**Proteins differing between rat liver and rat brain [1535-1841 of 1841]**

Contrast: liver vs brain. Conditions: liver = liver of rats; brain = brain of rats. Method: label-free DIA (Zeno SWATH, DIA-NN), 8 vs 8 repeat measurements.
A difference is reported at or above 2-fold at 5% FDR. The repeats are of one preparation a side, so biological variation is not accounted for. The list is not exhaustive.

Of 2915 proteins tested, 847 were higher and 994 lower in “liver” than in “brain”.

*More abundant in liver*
Iah1: 2.6×, 8/8 agree; Nexn: 2.6×, 2/2 agree; Pex14: 2.6×, 8/8 agree; Ufsp2: 2.6×, 8/8 agree; Cdk5rap3: 2.6×, 8/8 agree; Hnrnpf: 2.6×, 8/8 agree; Chpt1: 2.6×, 6/6 agree; Tagln2: 2.5×, 8/8 agree; Vcl: 2.5×, 8/8 agree; Erp29: 2.5×, 8/8 agree; Sel1l: 2.5×, 8/8 agree; Jpt2: 2.5×, 8/8 agree; Rack1: 2.5×, 8/8 agree; Gmppa: 2.5×, 8/8 agree; Epb41l5: 2.5×, 8/8 agree; Anp32b: 2.5×, 8/8 agree; Nup58: 2.5×, 4/4 agree; Timm8a: 2.5×, 8/8 agree.
Msrb2: 2.5×, 8/8 agree; Rpl13a: 2.5×, 8/8 agree; Acbd5: 2.5×, 8/8 agree; P11517 (Hemoglobin subunit beta-2): 2.5×, 8/8 agree; Pnpo: 2.5×, 8/8 agree; Cnbp: 2.5×, 8/8 agree; Aldh3b1: 2.5×, 8/8 agree; Marf1: 2.4×, 7/7 agree; Sarnp: 2.4×, 8/8 agree; Ilk: 2.4×, 8/8 agree; Tecr: 2.4×, 8/8 agree; Eef2: 2.4×, 8/8 agree; Pon2: 2.4×, 8/8 agree; Sec11a: 2.4×, 8/8 agree; Lpcat3: 2.4×, 7/8 agree; Ca8: 2.4×, 8/8 agree; Rplp1: 2.4×, 8/8 agree; Pxn: 2.4×, 8/8 agree.
Srp54: 2.3×, 8/8 agree; Ufm1: 2.3×, 8/8 agree; Txnrd1: 2.3×, 8/8 agree; Mvd: 2.3×, 8/8 agree; Hba1: 2.3×, 8/8 agree; Stat5b: 2.3×, 8/8 agree; Eef1a1: 2.3×, 8/8 agree; Nop16: 2.3×, 7/8 agree; Rmdn3: 2.3×, 8/8 agree; Fmc1: 2.3×, 8/8 agree; Rpl18a: 2.3×, 8/8 agree; Prkaa2: 2.3×, 8/8 agree; Rbm22: 2.3×, 8/8 agree; Esam: 2.3×, 2/2 agree; Timm13: 2.3×, 8/8 agree; Sec31a: 2.3×, 8/8 agree; Crip2: 2.3×, 8/8 agree; Tpm4: 2.3×, 8/8 agree.
Txn: 2.3×, 8/8 agree; Parp1: 2.3×, 8/8 agree; Idh2: 2.3×, 8/8 agree; Rps15a: 2.3×, 8/8 agree; Q00715 (Histone H2B type 1): 2.2×, 8/8 agree; Q6AY72 (UPF0449 protein C19orf25 homolog): 2.2×, 8/8 agree; Septin10: 2.2×, 5/5 agree; Slc20a1: 2.2×, 2/2 agree; Man1b1: 2.2×, 8/8 agree; Hmbs: 2.2×, 8/8 agree; Rps27: 2.2×, 8/8 agree; Ccs: 2.2×, 8/8 agree; Synj2bp: 2.2×, 8/8 agree; Dnaja1: 2.2×, 8/8 agree; Yipf3: 2.2×, 8/8 agree; Acsl4: 2.2×, 8/8 agree; Cacna1s: 2.2×, 6/6 agree; Flnc: 2.2×, 8/8 agree.
D2hgdh: 2.2×, 8/8 agree; Pgm1: 2.2×, 8/8 agree; Pycr3: 2.2×, 8/8 agree; Mrpl42: 2.2×, 8/8 agree; Pitpnb: 2.2×, 8/8 agree; Fbln5: 2.2×, 8/8 agree; Cdv3: 2.2×, 8/8 agree; Zc3h15: 2.2×, 8/8 agree; Myo1c: 2.2×, 8/8 agree; Ide: 2.2×, 8/8 agree; Serpinh1: 2.2×, 8/8 agree; Dnajc2: 2.2×, 8/8 agree; Rock1: 2.2×, 8/8 agree; Gck: 2.1×, 8/8 agree; Hnrnpm: 2.1×, 8/8 agree; Cxadr: 2.1×, 8/8 agree; Arcn1: 2.1×, 8/8 agree; Pcnp: 2.1×, 8/8 agree.
Fcer1g: 2.1×, 7/7 agree; Pabpc1: 2.1×, 8/8 agree; Uso1: 2.1×, 8/8 agree; Pmpcb: 2.1×, 8/8 agree; Prdx6: 2.1×, 8/8 agree; Nubp2: 2.1×, 8/8 agree; Naga: 2.1×, 8/8 agree; Fh: 2.1×, 8/8 agree; Hsdl2: 2.1×, 8/8 agree; Tfam: 2.1×, 8/8 agree; Copb1: 2.1×, 8/8 agree; Cstf1: 2.1×, 7/7 agree; Mvk: 2.1×, 8/8 agree; Kif1c: 2.1×, 7/7 agree; Gorasp2: 2.1×, 8/8 agree; Itgb1: 2.1×, 8/8 agree; Yipf4: 2.1×, 8/8 agree; Eif3i: 2.1×, 8/8 agree.
Ik: 2.1×, 8/8 agree; Nop58: 2.1×, 8/8 agree; Zfand2b: 2×, 7/7 agree; Mrps31: 2×, 8/8 agree; Cr1l: 2×, 8/8 agree; Yme1l1: 2×, 8/8 agree; Vat1: 2×, 8/8 agree; Eif2ak2: 2×, 8/8 agree; Akap1: 2×, 8/8 agree; Tmpo: 2×, 8/8 agree; Rpsa: 2×, 8/8 agree; Serbp1: 2×, 8/8 agree; Hbb: 2×, 8/8 agree; Pgrmc2: 2×, 8/8 agree; Nostrin: 2×, 5/7 agree; Ca1: 2×, 8/8 agree; Dcaf8: 2×, 8/8 agree; Nherf2: 2×, 8/8 agree.

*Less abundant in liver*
Aacs: 2.9×, 4/4 agree; Wdr1: 2.9×, 8/8 agree; Pomgnt2: 2.9×, 4/4 agree; Rab28: 2.9×, 2/2 agree; Agfg1: 2.9×, 8/8 agree; Abat: 2.9×, 8/8 agree; Gpd2: 2.8×, 8/8 agree; Neu1: 2.8×, 7/7 agree; Arhgap35: 2.8×, 7/7 agree; Mecp2: 2.8×, 8/8 agree; Isca1: 2.8×, 4/4 agree; Hsph1: 2.8×, 8/8 agree; Acap2: 2.8×, 7/7 agree; Nae1: 2.8×, 8/8 agree; Stx12: 2.8×, 8/8 agree; Drap1: 2.8×, 7/7 agree; Pcyox1: 2.8×, 8/8 agree; Chm: 2.8×, 2/2 agree; Txndc9: 2.8×, 4/4 agree; Slc25a5: 2.8×, 8/8 agree; Ube2n: 2.8×, 8/8 agree; Elp1: 2.7×, 8/8 agree; Cdc42bpb: 2.7×, 8/8 agree; Atg9a: 2.7×, 2/2 agree; Atad1: 2.7×, 8/8 agree; Fhit: 2.7×, 8/8 agree; Ogdh: 2.7×, 8/8 agree; Slk: 2.7×, 8/8 agree.
Mat2b: 2.7×, 8/8 agree; Cox6a1: 2.7×, 8/8 agree; Tsg101: 2.7×, 8/8 agree; Pygm: 2.7×, 8/8 agree; Rab19: 2.7×, 5/5 agree; Fbxl20: 2.7×, 3/3 agree; Pgam1: 2.7×, 8/8 agree; Ercc3: 2.7×, 2/2 agree; Habp4: 2.7×, 6/6 agree; Ptp4a2: 2.7×, 7/7 agree; Ndufa10: 2.7×, 8/8 agree; Gphn: 2.7×, 8/8 agree; Ube2v2: 2.7×, 8/8 agree; Rabep1: 2.6×, 7/7 agree; Mtpn: 2.6×, 8/8 agree; Pank4: 2.6×, 3/3 agree; Wdr44: 2.6×, 7/7 agree; Ppp2r2d: 2.6×, 5/5 agree; Dnm2: 2.6×, 8/8 agree; Csnk1a1: 2.6×, 7/7 agree; Eif2b1: 2.6×, 4/4 agree; Luzp1: 2.6×, 6/6 agree; Gnl1: 2.6×, 8/8 agree; Fis1: 2.6×, 8/8 agree; Wdr35: 2.6×, 5/5 agree; Neo1: 2.6×, 2/2 agree; Capns1: 2.6×, 8/8 agree; Ptpn9: 2.6×, 5/5 agree.
Sh3glb1: 2.6×, 8/8 agree; Mtmr6: 2.6×, 5/5 agree; Hnrnpdl: 2.6×, 8/8 agree; Anxa5: 2.6×, 8/8 agree; Matr3: 2.6×, 8/8 agree; Mcrip1: 2.6×, 8/8 agree; Gtpbp1: 2.6×, 7/7 agree; Cdc42ep1: 2.6×, 7/7 agree; Cdk18: 2.5×, 4/4 agree; Cox7a2: 2.5×, 8/8 agree; Yes1: 2.5×, 8/8 agree; Wars1: 2.5×, 8/8 agree; Ap3m1: 2.5×, 7/7 agree; Pik3c3: 2.5×, 8/8 agree; Slc25a18: 2.5×, 8/8 agree; Micu1: 2.5×, 8/8 agree; Tnr: 2.5×, 3/3 agree; Vdac1: 2.5×, 8/8 agree; Pdlim4: 2.5×, 3/3 agree; Cdc42ep2: 2.5×, 2/2 agree; Uqcrc2: 2.5×, 8/8 agree; Uba1: 2.5×, 8/8 agree; Pik3r4: 2.5×, 6/6 agree; Vps33a: 2.5×, 5/6 agree; Pgam5: 2.5×, 8/8 agree; Ndufs1: 2.5×, 8/8 agree; Arpp19: 2.5×, 8/8 agree; Brox: 2.4×, 6/6 agree.
Mark3: 2.4×, 5/5 agree; Vcpip1: 2.4×, 8/8 agree; Coq8b: 2.4×, 7/7 agree; Sub1: 2.4×, 8/8 agree; Ctnnb1: 2.4×, 8/8 agree; Capzb: 2.4×, 8/8 agree; Cc2d1a: 2.4×, 7/7 agree; Nudt21: 2.4×, 8/8 agree; Timm10b: 2.4×, 7/7 agree; Nek7: 2.4×, 8/8 agree; Thop1: 2.4×, 8/8 agree; Rrs1: 2.4×, 8/8 agree; Prxl2b: 2.4×, 7/7 agree; Fbxo3: 2.4×, 5/5 agree; Plgrkt: 2.4×, 8/8 agree; Prkar2a: 2.4×, 8/8 agree; Isyna1: 2.3×, 8/8 agree; Appl2: 2.3×, 7/8 agree; Carm1: 2.3×, 4/4 agree; Samm50: 2.3×, 8/8 agree; Magi1: 2.3×, 7/7 agree; Bad: 2.3×, 4/4 agree; Thtpa: 2.3×, 8/8 agree; Dpy30: 2.3×, 7/7 agree; Gosr1: 2.3×, 5/5 agree; Dync1i2: 2.3×, 8/8 agree; Ndufaf6: 2.3×, 4/4 agree; Pak2: 2.3×, 8/8 agree.
Nt5c3b: 2.3×, 8/8 agree; Rhot2: 2.3×, 8/8 agree; Mpc2: 2.3×, 8/8 agree; Dagla: 2.3×, 2/2 agree; Uqcrfs1: 2.3×, 8/8 agree; Hsp90aa1: 2.3×, 8/8 agree; Cops4: 2.3×, 8/8 agree; Mob1a: 2.3×, 8/8 agree; Hspa4: 2.3×, 8/8 agree; Cops2: 2.3×, 8/8 agree; Crnkl1: 2.3×, 4/4 agree; Slmap: 2.3×, 8/8 agree; Arhgdia: 2.3×, 8/8 agree; Gaa: 2.3×, 8/8 agree; Septin9: 2.3×, 8/8 agree; Cstb: 2.3×, 8/8 agree; Usp7: 2.2×, 8/8 agree; Ppp1r14a: 2.2×, 5/5 agree; Shc3: 2.2×, 7/7 agree; Apex1: 2.2×, 8/8 agree; Rabggtb: 2.2×, 8/8 agree; Ppp1r2: 2.2×, 7/7 agree; Vps28: 2.2×, 8/8 agree; Ndufv2: 2.2×, 8/8 agree; Ube2f: 2.2×, 3/3 agree; Kif5b: 2.2×, 8/8 agree; Ndufb1: 2.2×, 8/8 agree; Rbmxl1: 2.2×, 8/8 agree.
Mdh1: 2.2×, 8/8 agree; Eps8: 2.2×, 2/2 agree; Rwdd1: 2.2×, 8/8 agree; Golga7: 2.2×, 6/6 agree; Pef1: 2.2×, 8/8 agree; Rabggta: 2.2×, 8/8 agree; Tpi1: 2.2×, 8/8 agree; Ppid: 2.2×, 8/8 agree; Cdh1: 2.2×, 8/8 agree; Arg2: 2.2×, 4/4 agree; Kpna1: 2.2×, 8/8 agree; Dpp7: 2.1×, 8/8 agree; Sae1: 2.1×, 8/8 agree; Rab7a: 2.1×, 8/8 agree; Serpine2: 2.1×, 3/3 agree; Rab1A: 2.1×, 8/8 agree; Mrps25: 2.1×, 3/3 agree; Gdi2: 2.1×, 8/8 agree; Snx27: 2.1×, 8/8 agree; Cavin1: 2.1×, 8/8 agree; Ubac1: 2.1×, 2/2 agree; Tomm22: 2.1×, 8/8 agree; Ap1b1: 2.1×, 8/8 agree; Elob: 2.1×, 8/8 agree; Mgll: 2.1×, 8/8 agree; Ppfia4: 2.1×, 2/2 agree; Nedd8: 2.1×, 8/8 agree; Plcg1: 2×, 2/2 agree.
Ppm1f: 2×, 8/8 agree; Glrx2: 2×, 4/4 agree; Prph: 2×, 6/6 agree; Mff: 2×, 3/3 agree; Fhl2: 2×, 3/3 agree; Itsn1: 2×, 8/8 agree; S100a4: 2×, 7/7 agree; Pla2g15: 2×, 6/6 agree; Rnmt: 2×, 7/8 agree; Dnajc10: 2×, 8/8 agree; Stn1: 2×, 2/2 agree; Shtn1: 2×, 8/8 agree; Ran: 2×, 8/8 agree.